**Activating signal cointegrator 1 complex subunit 3 (Ascc3) in Rattus norvegicus [F1LPQ2]**

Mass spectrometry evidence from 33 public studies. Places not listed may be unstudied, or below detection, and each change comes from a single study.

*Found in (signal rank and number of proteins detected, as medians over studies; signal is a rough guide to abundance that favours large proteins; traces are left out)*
- prostate; no. 810 of 3900 (1 study)
- neurointermediate lobe of pituitary; no. 1200 of 7400 (2 studies, 650 to 1800)
- primitive heart tube; no. 1400 of 7100 (1 study)
- INS-1 832/13 cells; no. 930 of 3200 (1 study)
- cerebellar white matter; no. 1200 of 4900 (1 study)
- heart primordium; no. 1600 of 7200 (1 study)
- cerebellum molecular layer; no. 1600 of 5100 (1 study)
- INS-1E cells; no. 2700 of 10000 (1 study)
- cardiomyocytes; no. 1800 of 4200 (2 studies, 1800 to 1900)
- cultured neuronal cells; no. 2400 of 6300 (1 study)
- cardiac fibroblasts; no. 1600 of 2800 (1 study)
- PC12 cells; no. 1600 of 2900 (2 studies, 900 to 2300)
- heart; no. 2500 of 6700 (1 study)
- ovary; no. 1500 of 2400 (1 study)
- INS-1 cells; no. 2400 of 5000 (1 study)
- bone marrow mesenchymal stromal cells; no. 2900 of 7300 (1 study)
- astrocytes; no. 2200 of 3700 (1 study)
- submandibular gland; no. 2600 of 4700 (1 study)
- lateral septum; no. 2300 of 3800 (1 study)
- liver; no. 2400 of 4100 (3 studies, 1500 to 3500)
- spinal cord; no. 3200 of 6200 (3 studies, 2800 to 4200)
- R28 cells; no. 2700 of 4200 (1 study)
- NR8383 cells; no. 3300 of 6000 (1 study)
- hippocampus; no. 4000 of 6800 (4 studies, 840 to 4800)
- frontal cortex; no. 4400 of 6700 (1 study)
- kidney; no. 5100 of 7600 (2 studies, 4800 to 5400)

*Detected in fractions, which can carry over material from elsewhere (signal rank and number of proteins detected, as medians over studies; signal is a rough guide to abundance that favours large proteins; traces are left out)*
- INS-1E cells, membranes; no. 1400 of 9300 (1 study)
- INS-1E cells, nucleus; no. 2600 of 9300 (1 study)

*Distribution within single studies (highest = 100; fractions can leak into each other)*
- fractions of INS-1E cells: membranes 100, nucleus 50, whole 45, cytoplasm 30

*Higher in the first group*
- rat PC12 cells (total cell lysate) | ATG5 knockout vs wild type | 1.8x (n=3)

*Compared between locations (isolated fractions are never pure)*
- Rattus norvegicus INS-1E cells | cytoplasm vs total lysate | 1.9x lower (n=3)
- Rattus norvegicus INS-1E cells | membrane fraction vs total lysate | 1.8x higher (n=3)